== ATP-dependent Clp protease ATP-binding subunit ClpC1 (clpC1), Mycolicibacterium smegmatis ==

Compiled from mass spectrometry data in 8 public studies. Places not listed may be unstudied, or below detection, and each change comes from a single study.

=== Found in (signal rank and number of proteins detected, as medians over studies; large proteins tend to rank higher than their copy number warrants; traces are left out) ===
- cultured cells [#92 of 2800 (7 studies, 30 to 540)]

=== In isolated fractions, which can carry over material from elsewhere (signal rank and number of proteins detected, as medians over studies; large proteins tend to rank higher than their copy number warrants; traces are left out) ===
- cultured cells, soluble fraction [#53 of 1600 (1 study)]
- cultured cells, ribosomes [#100 of 3100 (1 study)]